# Triticum aestivum CAMPLR22A2D_LOCUS2370 (Genome assembly chromosome: II)

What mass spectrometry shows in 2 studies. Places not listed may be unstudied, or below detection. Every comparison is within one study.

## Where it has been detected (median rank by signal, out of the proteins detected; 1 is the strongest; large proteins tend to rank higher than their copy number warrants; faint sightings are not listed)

- leaf; rank 490 of 4100 (1 study)
- wheat flour; rank 600 of 1900 (1 study)
- sourdough bread (microbial community with Triticum aestivum); rank 780 of 1800 (1 study)
- sourdough (microbial community with Triticum aestivum); rank 1000 of 2500 (1 study)
- yeast bread (Triticum aestivum with Saccharomyces cerevisiae); rank 920 of 1400 (1 study)

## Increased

- drought (20% PEG-6000, 8 days) vs control — leaves of hydroponically grown wheat seedlings (cultivar Leningradskaya 6) — 1.8x (n=3)